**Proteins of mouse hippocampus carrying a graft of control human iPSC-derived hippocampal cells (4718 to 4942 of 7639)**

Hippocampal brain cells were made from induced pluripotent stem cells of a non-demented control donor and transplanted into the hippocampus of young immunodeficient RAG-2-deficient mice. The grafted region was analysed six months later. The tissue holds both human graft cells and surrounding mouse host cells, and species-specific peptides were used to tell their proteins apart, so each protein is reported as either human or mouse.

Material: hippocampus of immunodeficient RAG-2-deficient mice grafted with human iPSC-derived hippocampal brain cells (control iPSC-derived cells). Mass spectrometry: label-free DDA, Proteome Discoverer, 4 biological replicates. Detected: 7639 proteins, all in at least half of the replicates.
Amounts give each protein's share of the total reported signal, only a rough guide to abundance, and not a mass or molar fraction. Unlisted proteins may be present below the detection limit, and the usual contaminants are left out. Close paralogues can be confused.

Gene	Name	Matched species	Abundance (ppm)
Eci2	Enoyl-CoA delta isomerase 2	Mus musculus	5.5
LEMD2	LEM domain-containing protein 2	Homo sapiens	5.5
STAMBP	STAM-binding protein	Homo sapiens	5.5
LRCH2	Leucine-rich repeat and calponin homology domain-containing protein 2	Homo sapiens	5.5
Rab11fip2	Rab11 family-interacting protein 2	Mus musculus	5.5
PURA	Transcriptional activator protein Pur-alpha	Homo sapiens	5.5
PLEKHA2	Pleckstrin homology domain-containing family A member 2	Homo sapiens	5.5
DDHD2	Triacylglycerol hydrolase DDHD2	Homo sapiens	5.4
GPC5	Glypican-5	Homo sapiens	5.4
MRPS7	Small ribosomal subunit protein uS7m	Homo sapiens	5.4
KLC4	Kinesin light chain 4	Homo sapiens	5.4
MRPS9	Small ribosomal subunit protein uS9m	Homo sapiens	5.4
CAPZB	F-actin-capping protein subunit beta	Homo sapiens	5.4
FHL3	Four and a half LIM domains protein 3	Homo sapiens	5.4
DES	Desmin	Homo sapiens	5.4
MTRES1	Mitochondrial transcription rescue factor 1	Homo sapiens	5.4
Agpat3	1-acyl-sn-glycerol-3-phosphate acyltransferase gamma	Mus musculus	5.4
CHRM1	Muscarinic acetylcholine receptor M1	Homo sapiens	5.4
TCAF1	TRPM8 channel-associated factor 1	Homo sapiens	5.4
LIMS1	LIM and senescent cell antigen-like-containing domain protein 1	Homo sapiens	5.4
LRRC20	Leucine-rich repeat-containing protein 20	Homo sapiens	5.4
UBXN2B	UBX domain-containing protein 2B	Homo sapiens	5.4
TXNDC9	Thioredoxin domain-containing protein 9	Homo sapiens	5.4
C2cd2l	Phospholipid transfer protein C2CD2L	Mus musculus	5.4
Mgu	Uroporphyrinogen-III synthase	Homo sapiens	5.4
CDH6	Cadherin-6	Homo sapiens	5.4
NDUFAF1	Complex I intermediate-associated protein 30, mitochondrial	Homo sapiens	5.4
NBAS	NBAS subunit of NRZ tethering complex	Homo sapiens	5.4
GRM1	Metabotropic glutamate receptor 1	Homo sapiens	5.4
Scn1b	Sodium channel regulatory subunit beta-1	Mus musculus	5.4
PIR	Pirin	Homo sapiens	5.4
Smdt1	Essential MCU regulator, mitochondrial	Mus musculus	5.3
NT5C3B	7-methylguanosine phosphate-specific 5'-nucleotidase	Homo sapiens	5.3
ABHD12	Lysophosphatidylserine lipase ABHD12	Homo sapiens	5.3
ACBD5	Acyl-CoA-binding domain-containing protein 5	Homo sapiens	5.3
YY1	Transcriptional repressor protein YY1	Homo sapiens	5.3
SOS1	Son of sevenless homolog 1	Homo sapiens	5.3
PRCP	Lysosomal Pro-X carboxypeptidase	Homo sapiens	5.3
PRUNE2	Protein prune homolog 2	Homo sapiens	5.3
ACOT8	Acyl-coenzyme A thioesterase 8	Homo sapiens	5.3
PDCL3	Phosducin-like protein 3	Homo sapiens	5.3
BIRC6	Dual E2 ubiquitin-conjugating enzyme/E3 ubiquitin-protein ligase BIRC6	Homo sapiens	5.3
Ptpn5	Tyrosine-protein phosphatase non-receptor type 5	Mus musculus	5.3
PRICKLE2	Prickle-like protein 2	Homo sapiens	5.3
SLC15A2	Solute carrier family 15 member 2	Homo sapiens	5.3
H2-D1	H-2 class I histocompatibility antigen, D-B alpha chain	Mus musculus	5.3
WRNIP1	ATPase WRNIP1	Homo sapiens	5.3
Lrrc47	Leucine-rich repeat-containing protein 47	Mus musculus	5.3
Plaa	Phospholipase A-2-activating protein	Mus musculus	5.3
Apmap	Adipocyte plasma membrane-associated protein	Mus musculus	5.3
ELAPOR2	Endosome/lysosome-associated apoptosis and autophagy regulator family member 2	Homo sapiens	5.3
GNS	N-acetylglucosamine-6-sulfatase	Homo sapiens	5.3
RDH14	Retinol dehydrogenase 14	Homo sapiens	5.3
Agfg1	Arf-GAP domain and FG repeat-containing protein 1	Mus musculus	5.3
Ccsap	Centriole, cilia and spindle-associated protein	Mus musculus	5.3
Hrg	Histidine-rich glycoprotein	Mus musculus	5.3
Ciapin1	Anamorsin	Mus musculus	5.3
LMF2	Lipase maturation factor 2	Homo sapiens	5.3
Btbd8	BTB/POZ domain-containing protein 8	Mus musculus	5.3
AKAP1	A-kinase anchor protein 1, mitochondrial	Homo sapiens	5.2
CNNM3	Metal transporter CNNM3	Homo sapiens	5.2
Hspa8	Heat shock cognate 71 kDa protein	Mus musculus	5.2
Araf	Serine/threonine-protein kinase A-Raf	Mus musculus	5.2
Gprc5b	G-protein coupled receptor family C group 5 member B	Mus musculus	5.2
Begain	Brain-enriched guanylate kinase-associated protein	Mus musculus	5.2
Ank3	Ankyrin-3	Mus musculus	5.2
SCRIB	Protein scribble homolog	Homo sapiens	5.2
Gnb5	Guanine nucleotide-binding protein subunit beta-5	Mus musculus	5.2
Psph	Phosphoserine phosphatase	Mus musculus	5.2
SCG3	Secretogranin-3	Homo sapiens	5.2
CERS6	Ceramide synthase 6	Homo sapiens	5.2
RUFY2	RUN and FYVE domain-containing protein 2	Homo sapiens	5.2
Ccdc177	Coiled-coil domain-containing protein 177	Mus musculus	5.2
FYTTD1	UAP56-interacting factor	Homo sapiens	5.2
Stx12	Syntaxin-12	Mus musculus	5.2
Lrrc59	Leucine-rich repeat-containing protein 59	Mus musculus	5.2
Aldh4a1	Delta-1-pyrroline-5-carboxylate dehydrogenase, mitochondrial	Mus musculus	5.2
OXSM	3-oxoacyl-[acyl-carrier-protein] synthase, mitochondrial	Homo sapiens	5.2
Usp8	Ubiquitin carboxyl-terminal hydrolase 8	Mus musculus	5.2
DPM3	Dolichol-phosphate mannosyltransferase subunit 3	Homo sapiens	5.2
LSM14B	Protein LSM14 homolog B	Homo sapiens	5.2
SNX18	Sorting nexin-18	Homo sapiens	5.2
Mpst	3-mercaptopyruvate sulfurtransferase	Mus musculus	5.2
MYO1E	Unconventional myosin-Ie	Homo sapiens	5.2
LAMC1	Laminin subunit gamma-1	Homo sapiens	5.2
LMTK2	Serine/threonine-protein kinase LMTK2	Homo sapiens	5.2
Hapln2	Hyaluronan and proteoglycan link protein 2	Mus musculus	5.2
NUP35	Nucleoporin NUP35	Homo sapiens	5.2
EFL1	Elongation factor-like GTPase 1	Homo sapiens	5.1
CHAMP1	Chromosome alignment-maintaining phosphoprotein 1	Homo sapiens	5.1
NTS	Neurotensin/neuromedin N	Homo sapiens	5.1
CLIP3	CAP-Gly domain-containing linker protein 3	Homo sapiens	5.1
Lrrtm1	Leucine-rich repeat transmembrane neuronal protein 1	Mus musculus	5.1
PDZD11	PDZ domain-containing protein 11	Homo sapiens	5.1
Dhrs4	Dehydrogenase/reductase SDR family member 4	Mus musculus	5.1
Polr2e	DNA-directed RNA polymerases I, II, and III subunit RPABC1	Mus musculus	5.1
Kctd12	BTB/POZ domain-containing protein KCTD12	Mus musculus	5.1
Asl	Argininosuccinate lyase	Mus musculus	5.1
AMN1	Protein AMN1 homolog	Homo sapiens	5.1
TSR2	Pre-rRNA-processing protein TSR2 homolog	Homo sapiens	5.1
CSTF1	Cleavage stimulation factor subunit 1	Homo sapiens	5.1
Slc6a7	Sodium-dependent proline transporter	Mus musculus	5.1
Smpd3	Sphingomyelin phosphodiesterase 3	Mus musculus	5.1
MRI1	Methylthioribose-1-phosphate isomerase	Homo sapiens	5.1
Mccc2	Methylcrotonoyl-CoA carboxylase beta chain, mitochondrial	Mus musculus	5.1
ARFGAP3	ADP-ribosylation factor GTPase-activating protein 3	Homo sapiens	5.1
CIAO1	Probable cytosolic iron-sulfur protein assembly protein CIAO1	Homo sapiens	5.1
CDC16	Cell division cycle protein 16 homolog	Homo sapiens	5.1
TTPAL	Alpha-tocopherol transfer protein-like	Homo sapiens	5.1
Ttc7b	Tetratricopeptide repeat protein 7B	Mus musculus	5.1
Psmb4	Proteasome subunit beta type-4	Mus musculus	5.1
PDE4A	3',5'-cyclic-AMP phosphodiesterase 4A	Homo sapiens	5.1
SNX7	Sorting nexin-7	Homo sapiens	5.1
SEMA4C	Semaphorin-4C	Homo sapiens	5.1
Rnf14	E3 ubiquitin-protein ligase RNF14	Mus musculus	5.1
MSMO1	Methylsterol monooxygenase 1	Homo sapiens	5.1
Acbd6	Acyl-CoA-binding domain-containing protein 6	Mus musculus	5
Ptprj	Receptor-type tyrosine-protein phosphatase eta	Mus musculus	5
Col4a1	Collagen alpha-1(IV) chain	Mus musculus	5
RNF123	E3 ubiquitin-protein ligase RNF123	Homo sapiens	5
NXN	Nucleoredoxin	Homo sapiens	5
PDLIM1	PDZ and LIM domain protein 1	Homo sapiens	5
Fkbp3	Peptidyl-prolyl cis-trans isomerase FKBP3	Mus musculus	5
Slc7a14	Solute carrier family 7 member 14	Mus musculus	5
Serpina3n	Serine protease inhibitor A3N	Mus musculus	5
TRAPPC10	Trafficking protein particle complex subunit 10	Homo sapiens	5
Myo6	Unconventional myosin-VI	Mus musculus	5
Smap1	Stromal membrane-associated protein 1	Mus musculus	5
COLGALT1	Procollagen galactosyltransferase 1	Homo sapiens	5
PPID	Peptidyl-prolyl cis-trans isomerase D	Homo sapiens	5
SNF8	Vacuolar-sorting protein SNF8	Homo sapiens	5
LAMTOR2	Ragulator complex protein LAMTOR2	Homo sapiens	5
Lypla1	Acyl-protein thioesterase 1	Mus musculus	5
MRPS35	Small ribosomal subunit protein mS35	Homo sapiens	5
Nomo1	BOS complex subunit NOMO1	Mus musculus	5
DDHD1	Phospholipase DDHD1	Homo sapiens	5
Dynlrb1	Dynein light chain roadblock-type 1	Mus musculus	5
RBM3	RNA-binding protein 3	Homo sapiens	5
SORT1	Sortilin	Homo sapiens	5
GAD2	Glutamate decarboxylase 2	Homo sapiens	5
FNTA	Protein farnesyltransferase/geranylgeranyltransferase type-1 subunit alpha	Homo sapiens	5
GAN	Gigaxonin	Homo sapiens	5
COL18A1	Collagen alpha-1(XVIII) chain	Homo sapiens	5
Prkab2	5'-AMP-activated protein kinase subunit beta-2	Mus musculus	5
Letmd1	LETM1 domain-containing protein 1	Mus musculus	4.9
MEMO1	Protein MEMO1	Homo sapiens	4.9
CHI3L1	Chitinase-3-like protein 1	Homo sapiens	4.9
PPM1A	Protein phosphatase 1A	Homo sapiens	4.9
RBM17	Splicing factor 45	Homo sapiens	4.9
Ptms	Parathymosin	Mus musculus	4.9
Coro2b	Coronin-2B	Mus musculus	4.9
BMERB1	bMERB domain-containing protein 1	Homo sapiens	4.9
NUDT14	Uridine diphosphate glucose pyrophosphatase NUDT14	Homo sapiens	4.9
Xpo5	Exportin-5	Mus musculus	4.9
STRN	Striatin	Homo sapiens	4.9
TNS1	Tensin-1	Homo sapiens	4.9
Bdnf	Neurotrophic factor BDNF precursor form	Mus musculus	4.9
Plxna4	Plexin-A4	Mus musculus	4.9
Enpp6	Glycerophosphocholine cholinephosphodiesterase ENPP6	Mus musculus	4.9
Ahcy	Adenosylhomocysteinase	Mus musculus	4.9
Mtres1	Mitochondrial transcription rescue factor 1	Mus musculus	4.9
Txndc17	Thioredoxin domain-containing protein 17	Mus musculus	4.9
Rims1	Regulating synaptic membrane exocytosis protein 1	Mus musculus	4.9
Sf3b6	Splicing factor 3B subunit 6	Mus musculus	4.9
GOSR2	Golgi SNAP receptor complex member 2	Homo sapiens	4.9
Mcam	Cell surface glycoprotein MUC18	Mus musculus	4.9
Tmem30a	Cell cycle control protein 50A	Mus musculus	4.9
Adprh	ADP-ribosylhydrolase ARH1	Mus musculus	4.9
CCDC91	Coiled-coil domain-containing protein 91	Homo sapiens	4.9
FAM234B	Protein FAM234B	Homo sapiens	4.9
Mtfp1	Mitochondrial fission process protein 1	Mus musculus	4.9
CREB1	Cyclic AMP-responsive element-binding protein 1	Homo sapiens	4.8
PPIA	Peptidyl-prolyl cis-trans isomerase A	Homo sapiens	4.8
Aplp1	Amyloid beta precursor like protein 1	Mus musculus	4.8
UCHL3	Ubiquitin carboxyl-terminal hydrolase isozyme L3	Homo sapiens	4.8
STX17	Syntaxin-17	Homo sapiens	4.8
Trim32	E3 ubiquitin-protein ligase TRIM32	Mus musculus	4.8
GALNT2	Polypeptide N-acetylgalactosaminyltransferase 2	Homo sapiens	4.8
Slc23a2	Solute carrier family 23 member 2	Mus musculus	4.8
PRKCI	Protein kinase C iota type	Homo sapiens	4.8
Rps3a	Small ribosomal subunit protein eS1	Mus musculus	4.8
RABGGTB	Geranylgeranyl transferase type-2 subunit beta	Homo sapiens	4.8
BLTP3B	Bridge-like lipid transfer protein family member 3B	Homo sapiens	4.8
Mmgt1	ER membrane protein complex subunit 5	Mus musculus	4.8
TCF4	Transcription factor 4	Homo sapiens	4.8
BAX	Apoptosis regulator BAX	Homo sapiens	4.8
NHLRC2	NHL repeat-containing protein 2	Homo sapiens	4.8
TIMM8A	Mitochondrial import inner membrane translocase subunit Tim8 A	Homo sapiens	4.8
Maip1	m-AAA protease-interacting protein 1, mitochondrial	Mus musculus	4.8
Ptprn2	Receptor-type tyrosine-protein phosphatase N2	Mus musculus	4.8
Dtd1	D-aminoacyl-tRNA deacylase 1	Mus musculus	4.8
GIGYF2	GRB10-interacting GYF protein 2	Homo sapiens	4.8
CLPX	ATP-dependent clpX-like chaperone, mitochondrial	Homo sapiens	4.8
CLTA	Clathrin light chain A	Homo sapiens	4.8
FBXW9	F-box/WD repeat-containing protein 9	Homo sapiens	4.8
TRAPPC4	Trafficking protein particle complex subunit 4	Homo sapiens	4.8
Bpnt1	3'(2'),5'-bisphosphate nucleotidase 1	Mus musculus	4.7
Me3	NADP-dependent malic enzyme, mitochondrial	Mus musculus	4.7
VPS4B	Vacuolar protein sorting-associated protein 4B	Homo sapiens	4.7
Ctss	Cathepsin S	Mus musculus	4.7
HID1	Protein HID1	Homo sapiens	4.7
EMILIN3	EMILIN-3	Homo sapiens	4.7
SIRT3	NAD-dependent protein deacetylase sirtuin-3, mitochondrial	Homo sapiens	4.7
NIPSNAP3B	Protein NipSnap homolog 3B	Homo sapiens	4.7
OGFR	Opioid growth factor receptor	Homo sapiens	4.7
Fsd1	Fibronectin type III and SPRY domain-containing protein 1	Mus musculus	4.7
Rab31	Ras-related protein Rab-31	Mus musculus	4.7
Klc2	Kinesin light chain 2	Mus musculus	4.7
AGAP3	Arf-GAP with GTPase, ANK repeat and PH domain-containing protein 3	Homo sapiens	4.7
Stxbp5	Syntaxin-binding protein 5	Mus musculus	4.7
Aco1	Cytoplasmic aconitate hydratase	Mus musculus	4.7
MRPL48	Large ribosomal subunit protein mL48	Homo sapiens	4.7
LARP6	La-related protein 6	Homo sapiens	4.7
CPVL	Probable serine carboxypeptidase CPVL	Homo sapiens	4.7
FHIP2A	FHF complex subunit HOOK interacting protein 2A	Homo sapiens	4.7
WBP11	WW domain-binding protein 11	Homo sapiens	4.7
SLC41A3	Solute carrier family 41 member 3	Homo sapiens	4.7
Ppp1r12a	Protein phosphatase 1 regulatory subunit 12A	Mus musculus	4.7
CDC23	Cell division cycle protein 23 homolog	Homo sapiens	4.7
Fhl1	Four and a half LIM domains protein 1	Mus musculus	4.7
Ergic1	Endoplasmic reticulum-Golgi intermediate compartment protein 1	Mus musculus	4.7
Slc14a1	Urea transporter 1	Mus musculus	4.6
Bri3bp	BRI3-binding protein	Mus musculus	4.6
Pnpo	Pyridoxine-5'-phosphate oxidase	Mus musculus	4.6
Nedd4	E3 ubiquitin-protein ligase NEDD4	Mus musculus	4.6